== Homo sapiens HMMR Hyaluronan mediated motility receptor (entries 1 to 235 of 470) ==

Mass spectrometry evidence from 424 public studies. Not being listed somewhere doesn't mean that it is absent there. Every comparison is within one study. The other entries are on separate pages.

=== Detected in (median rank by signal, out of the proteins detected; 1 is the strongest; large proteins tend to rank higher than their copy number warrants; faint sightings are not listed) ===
• OCI-Ly1 cells  #420 of 7900 (1 study)
• embryoid bodies  #590 of 7200 (1 study)
• RC-K8 cells  #620 of 7800 (1 study)
• HaCaT cells (Homo sapiens with Human alphaherpesvirus 1)  #640 of 5800 (1 study)
• ovarian clear cell carcinoma cells  #930 of 6100 (1 study)
• KBM-7 cells  #1100 of 7500 (1 study)
• giant cell tumor of bone cells  #1100 of 7000 (1 study)
• BeWo b30 cells  #900 of 4000 (1 study)
• OVCAR-8 cells  #1200 of 6300 (2 studies, 780 to 1500)
• fibroblasts (Homo sapiens with Murine respirovirus)  #1300 of 7300 (1 study)
• NALM-6 cells  #1400 of 8100 (1 study)
• TIG-3 cells  #1400 of 6700 (1 study)
• neutrophils  #950 of 2900 (2 studies, 860 to 1000)
• A549 cells (Homo sapiens with Simian adenovirus Y25 with Severe acute respiratory syndrome coronavirus 2)  #1400 of 6400 (1 study)
• osteosarcoma cells  #1500 of 7100 (1 study)
• naive pluripotent stem cells  #1200 of 4300 (1 study)
• LNCaP AI cells  #1500 of 6700 (1 study)
• K029A cells  #1500 of 6600 (1 study)
• OECM-1 cells  #1600 of 6700 (1 study)
• HFFF2 cells (Homo sapiens with Human betaherpesvirus 5)  #1600 of 6800 (1 study)
• JJN-3 cells  #1800 of 8400 (1 study)
• T-ALL cells  #1700 of 7500 (1 study)
• 1321N1 cells  #2200 of 11000 (1 study)
• hCMEC/D3 cells  #1600 of 5500 (2 studies, 1200 to 1900)
• foreskin fibroblasts  #1800 of 7200 (1 study)
• VL-17A cells  #1700 of 6100 (1 study)
• SW1990 cells  #1800 of 7000 (1 study)
• HAP1 cells  #1900 of 7100 (11 studies, middle half 590 to 2300)
• NCI-H292 cells  #1700 of 6000 (1 study)
• BT-20 cells  #2000 of 8100 (1 study)
• KM12L4a cells  #1700 of 5600 (1 study)
• 22Rv1 cells  #1900 of 6600 (2 studies, 950 to 2800)
• HL-60 cells  #1600 of 4800 (2 studies, 920 to 2300)
• UT-7 cells  #1900 of 5900 (1 study)
• testis  #1900 of 5700 (1 study)
• KYSE-270 cells  #2200 of 8300 (1 study)
• SU.86.86 cells  #2200 of 7900 (1 study)
• AsPC-1 cells  #2000 of 6700 (1 study)
• MIA PaCa-2 cells  #1900 of 5600 (8 studies, middle half 1300 to 2200)
• K562 cells  #2100 of 6900 (17 studies, middle half 1300 to 2800)
• stem cell-derived cerebral organoids  #1900 of 5600 (1 study)
• NCI-H929 cells  #2400 of 8500 (1 study)
• 1BR3-hTERT cells  #2200 of 7400 (1 study)
• TEX cells  #2100 of 6800 (1 study)
• RS4;11 cells  #2000 of 5800 (1 study)
• MDA-MB-468 cells  #2100 of 6700 (3 studies, 2000 to 2900)
• Panc 10.05 cells  #1900 of 5500 (1 study)
• H9 embryonic stem cells  #1800 of 4600 (1 study)
• pericytes (Homo sapiens with Severe acute respiratory syndrome coronavirus 2)  #2100 of 6500 (1 study)
• T2 cells  #1800 of 4700 (1 study)
• HFFF-TERT fibroblasts (Homo sapiens with Vaccinia virus)  #2200 of 6900 (2 studies, 2000 to 2400)
• pericytes (Homo sapiens with Human immunodeficiency virus 1 with Severe acute respiratory syndrome coronavirus 2)  #2200 of 6500 (1 study)
• A375 cells  #2400 of 8000 (3 studies, 1300 to 4400)
• AMO-1 cells  #1400 of 2600 (1 study)
• KM12 cells  #2000 of 5500 (2 studies, 1600 to 2500)
• SW480 cells  #2400 of 7400 (6 studies, 1700 to 2700)
• Flp-In 293 cells  #2400 of 7700 (1 study)
• UM-UC-3 cells  #1800 of 4100 (2 studies, 1700 to 1900)
• OCI-AML3 cells  #2000 of 5100 (2 studies, 1700 to 2300)
• SIG-M5 cells  #2100 of 5800 (1 study)
• U2OS cells  #2300 of 6700 (11 studies, middle half 1700 to 2900)
• HEL92.1.7 cells  #2200 of 5800 (1 study)
• trophectoderm-like cells  #2700 of 8600 (1 study)
• embryonic stem cells  #2400 of 7200 (5 studies, 830 to 3600)
• T cells  #1900 of 4400 (1 study)
• SK-MEL-239 cells  #2000 of 4700 (1 study)
• MD55A3 cells  #2500 of 7700 (1 study)
• NCI-H2030 cells  #2200 of 5600 (2 studies, 820 to 3500)
• KMS-34 cells  #2000 of 4700 (1 study)
• HT-1080 cells  #2600 of 8200 (3 studies, 1900 to 2800)
• 143B cells  #2000 of 4500 (1 study)
• Calu-3 cells (Homo sapiens with Severe acute respiratory syndrome coronavirus 2)  #2600 of 7400 (2 studies, 1700 to 3400)
• Caco-2 cells  #2300 of 5700 (4 studies, 1600 to 3000)
• HUVEC-CS cells  #2300 of 5900 (1 study)
• BT-549 cells  #2500 of 7000 (3 studies, 2100 to 4100)
• HFFF-TERT fibroblasts  #2500 of 6900 (2 studies, 2500 to 2600)
• T47D cells  #2100 of 4800 (3 studies, 2100 to 3200)
• SK-MEL-2 cells  #2500 of 6600 (1 study)
• SaOS-2 cells  #2600 of 7000 (1 study)
• HLE-B3 cells  #2100 of 4600 (1 study)
• Flp-In T-REx 293 cells  #2800 of 8300 (1 study)
• bone marrow mesenchymal stem cells  #2600 of 7100 (1 study)
• AML cells  #2400 of 6200 (2 studies, 1400 to 3400)
• A431/CCKBR cells  #1800 of 3500 (1 study)
• THP-1 cells  #2400 of 6100 (6 studies, 910 to 3100)
• urothelial cells (Homo sapiens with BK polyomavirus)  #2700 of 7500 (1 study)
• SK-MEL-28 cells  #3300 of 11000 (1 study)
• cancer cell lines  #2700 of 6900 (2 studies, 2000 to 3300)
• SNU-C5 cells  #2900 of 8000 (1 study)
• HaCaT cells  #3000 of 8400 (3 studies, 630 to 3000)
• LS1034 cells  #2900 of 7900 (1 study)
• HCT116 cells  #2700 of 7000 (14 studies, middle half 2000 to 4000)
• fibroblasts  #2800 of 7300 (3 studies, 1400 to 4900)
• RPMI-8226 cells  #2600 of 6200 (2 studies, 2100 to 3100)
• PANC-1 cells  #2800 of 7200 (4 studies, 2200 to 3000)
• T24 cells  #2900 of 7700 (2 studies, 2100 to 3700)
• SNU-C5 cells (Homo sapiens with Escherichia coli)  #3200 of 9100 (1 study)
• PLB-985 cells  #2600 of 5900 (1 study)
• H1299 cells  #3000 of 7500 (2 studies, 2500 to 3500)
• RPTEC/TERT1 cells  #2200 of 4000 (1 study)
• WM239A cells  #2900 of 7200 (1 study)
• GAMG cells  #2900 of 7000 (2 studies, 2300 to 3400)
• urothelial cells  #3000 of 7500 (1 study)
• HPAC cells  #2700 of 6100 (1 study)
• iPS cells  #2300 of 4300 (3 studies, 2100 to 2600)
• Caco-2 cells (Homo sapiens with Severe acute respiratory syndrome coronavirus 2)  #2400 of 4900 (3 studies, 1900 to 3000)
• OCI-AML5 cells  #2700 of 5900 (1 study)
• A549 cells  #3000 of 7100 (14 studies, middle half 2000 to 3900)
• BLM cells  #3100 of 7700 (1 study)
• NT2-D1 cells  #2400 of 4800 (1 study)
• HCT-15 cells  #2700 of 5900 (2 studies, 1900 to 3600)
• lymphoma cell lines  #3400 of 9100 (1 study)
• BT-474 cells  #3100 of 7300 (2 studies, 3000 to 3200)
• osteoblasts  #3100 of 7100 (1 study)
• fibroblasts (Homo sapiens with Human betaherpesvirus 5)  #3000 of 6900 (1 study)
• Ramos cells  #2900 of 6600 (3 studies, 1200 to 3300)
• SKM-1 cells  #2800 of 6000 (1 study)
• SK-N-BE(2) cells (Homo sapiens with Human alphaherpesvirus 3)  #2700 of 5600 (1 study)
• cultured breast cell line  #3000 of 6900 (1 study)
• U937 cells  #2900 of 6100 (4 studies, 1300 to 3100)
• prostate cancer cells  #2800 of 5800 (2 studies, 800 to 4800)
• ERα-CALUX cells  #2500 of 4700 (1 study)
• EGI-1 cells  #2800 of 5800 (1 study)
• A549-ACE2 cells  #2600 of 5100 (3 studies, 1800 to 3100)
• MEG-01 cells  #3200 of 7400 (1 study)
• SH-SY5Y cells  #3400 of 8700 (7 studies, 2100 to 5100)
• Jurkat cells  #3200 of 7500 (8 studies, middle half 2400 to 3800)
• SD-1 cells  #2800 of 5700 (1 study)
• keratinocytes  #2400 of 4300 (1 study)
• induced pluripotent stem cells  #3300 of 7700 (15 studies, middle half 2100 to 4100)
• blastocyst  #2900 of 5800 (1 study)
• HMEC-1 cells  #2200 of 3300 (1 study)
• U1 cells (Homo sapiens with Human immunodeficiency virus 1)  #3000 of 6400 (1 study)
• HFFF-TERT fibroblasts (Homo sapiens with Human betaherpesvirus 5)  #3200 of 7000 (2 studies, 3100 to 3300)
• SEM cells  #3500 of 8100 (1 study)
• OCI-AML2 cells  #3000 of 6100 (1 study)
• Calu-3 cells  #3300 of 7400 (1 study)
• HEK293 Flp-In cells  #3600 of 8400 (1 study)
• HFF-1 cells (Homo sapiens with Human betaherpesvirus 5)  #2800 of 5100 (1 study)
• MOLT-4 cells  #2900 of 5600 (2 studies, 2400 to 3500)
• A549-ACE2 cells (Homo sapiens with Severe acute respiratory syndrome coronavirus 2)  #2800 of 5200 (3 studies, 2200 to 3200)
• H441 cells  #3500 of 7700 (2 studies, 2800 to 4100)
• Ishikawa cells  #2900 of 5400 (2 studies, 1900 to 3900)
• trophoblast stem cells  #2600 of 4400 (1 study)
• 293T cells (Homo sapiens with Severe acute respiratory syndrome coronavirus 2)  #3400 of 7600 (1 study)
• 293T cells  #3400 of 7600 (1 study)
• hematopoietic stem cells  #2300 of 3500 (1 study)
• A549 cells (Homo sapiens with Influenza A virus)  #3700 of 8600 (1 study)
• renal proximal tubular epithelial cells (Homo sapiens with BK polyomavirus)  #3400 of 7500 (1 study)
• cultured cancer cells  #3600 of 8300 (1 study)
• ovarian tumor  #3400 of 7300 (1 study)
• KM12SM cells  #3300 of 6700 (1 study)
• MM6 cells  #3100 of 5900 (1 study)
• DLD-1 cells  #3900 of 9300 (2 studies, 2300 to 5500)
• Mono-Mac-6 cells  #3200 of 6000 (1 study)
• colorectal cancer organoids  #3200 of 6200 (1 study)
• Kasumi-1 cells  #2900 of 5000 (2 studies, 2200 to 3600)
• NCI-H1568 cells  #3500 of 7200 (1 study)
• GP2d cells  #3200 of 6200 (1 study)
• T-REx-293 cells  #3500 of 7100 (2 studies, 3100 to 3800)
• HCC1937 cells  #2600 of 4100 (1 study)
• neural stem cells  #3800 of 8400 (2 studies, 3000 to 4600)
• A549-ACE2 cells (Homo sapiens with Severe acute respiratory syndrome-related coronavirus)  #2900 of 4800 (1 study)
• LS180 cells  #4300 of 11000 (1 study)
• CHME3 cells  #2500 of 3800 (1 study)
• lung  #2800 of 4700 (1 study)
• tumor pericytes  #3100 of 5600 (1 study)
• HMC3 cells  #3700 of 8100 (2 studies, 3200 to 4300)
• RCC4 cells  #3300 of 6300 (1 study)
• Huh7 cells (Homo sapiens with Severe acute respiratory syndrome coronavirus 2)  #3600 of 7600 (1 study)
• pericytes  #3400 of 6500 (1 study)
• hTERT RPE-1 cells  #3700 of 7800 (2 studies, 3000 to 4400)
• H460 cells  #3400 of 6500 (1 study)
• SW1463 cells  #3900 of 8600 (1 study)
• HEK293T cells  #3400 of 6400 (25 studies, middle half 2600 to 3700)
• HEK293 cells  #3600 of 7300 (21 studies, middle half 2600 to 4400)
• A431 cells  #3800 of 7900 (1 study)
• KG-1 cells  #3300 of 6000 (1 study)
• SW620 cells  #3700 of 7300 (2 studies, 3500 to 3900)
• MM.1S cells  #3600 of 6800 (5 studies, 940 to 4500)
• CD8+ CAR-T cells  #3500 of 6400 (1 study)
• A1847 cells  #2900 of 4400 (1 study)
• PL-21 cells  #3300 of 5700 (1 study)
• LX-2 cells  #3800 of 7300 (2 studies, 3400 to 4200)
• ML-2 cells  #3400 of 5800 (1 study)
• MV4-11 cells  #3800 of 7400 (3 studies, 3300 to 4100)
• PC-3 cells  #3900 of 7500 (5 studies, 3100 to 6100)
• germinal vesicle oocytes  #3500 of 6000 (1 study)
• D283 Med cells  #4400 of 9600 (1 study)
• renal proximal tubular epithelial cells  #3900 of 7500 (1 study)
• bladder cancer cell lines  #3100 of 4900 (1 study)
• SNU-423 cells  #3700 of 6600 (1 study)
• 2-cell embryo  #3500 of 6100 (1 study)
• SUM159PT cells  #3500 of 6000 (4 studies, 1300 to 3600)
• OVCAR-3 cells  #4300 of 8700 (2 studies, 3400 to 5100)
• BJ-5ta cells  #3700 of 6400 (1 study)
• Ewing sarcoma cells  #4000 of 7300 (1 study)
• AC16 cells  #3800 of 6500 (2 studies)
• MCF-7 cells  #4000 of 7300 (11 studies, middle half 3000 to 4400)
• KM12C cells  #3900 of 6800 (1 study)
• Huh7 cells  #4200 of 7900 (6 studies, 3700 to 4700)
• glioblastoma cells  #4400 of 8700 (2 studies, 1800 to 7100)
• MDA-MB-231 cells  #4100 of 7300 (4 studies, 2600 to 5100)
• cholangiocytes  #4200 of 7500 (1 study)
• MEL202 R625G-DEG cells  #4300 of 7900 (1 study)
• pancreatic cancer cells  #4100 of 7000 (2 studies, 3800 to 4300)
• DAOY cells  #4100 of 7000 (1 study)
• MCF10A cells  #4500 of 8300 (2 studies, 4100 to 4900)
• cancer-associated fibroblasts  #3900 of 6400 (1 study)
• DU145 cells  #3900 of 6200 (2 studies, 3800 to 4000)
• hESC-derived organoids  #4200 of 7200 (1 study)
• Hep3B2.1-7 cells  #4000 of 6600 (1 study)
• JeKo-1 cells  #3700 of 5500 (1 study)
• iPSC-derived macrophages  #4800 of 9100 (1 study)
• LS174T cells  #3900 of 6000 (1 study)
• U-87 MG cells  #4500 of 7900 (2 studies, 3700 to 5300)
• Huh7 cells (Homo sapiens with MERS coronavirus)  #4200 of 6900 (1 study)
• EBC-1 cells  #4300 of 7100 (1 study)
• OV81.2 cells  #4300 of 7200 (1 study)
• A375R cells  #3900 of 5600 (1 study)
• A549-hACE2 cells (Homo sapiens with Severe acute respiratory syndrome coronavirus 2)  #4200 of 6700 (1 study)
• SK-MEL-147 cells  #4600 of 8000 (1 study)
• Mast97 cells  #4800 of 8700 (1 study)
• HT-29 cells  #4700 of 8300 (4 studies, 1800 to 6300)
• LNCaP cells  #4200 of 6500 (4 studies, 4000 to 5300)
• SK-N-BE(2) cells  #4300 of 6600 (2 studies, 3400 to 5100)
• GSC456 glioblastoma stem cells  #4400 of 7000 (1 study)
• neural progenitor cells  #4600 of 7500 (2 studies, 4500 to 4700)
• NCI-H1975 cells  #4700 of 7900 (1 study)
• placenta barrier model  #4600 of 7200 (1 study)
• A2780 cells  #4700 of 7600 (2 studies, 4500 to 4800)
• gastric cancer cell lines  #4700 of 7500 (1 study)
• NCI-H660 cells  #5300 of 9500 (1 study)
• COR-L24 cells  #5000 of 8500 (1 study)
• A549-hACE2 cells  #4500 of 6700 (1 study)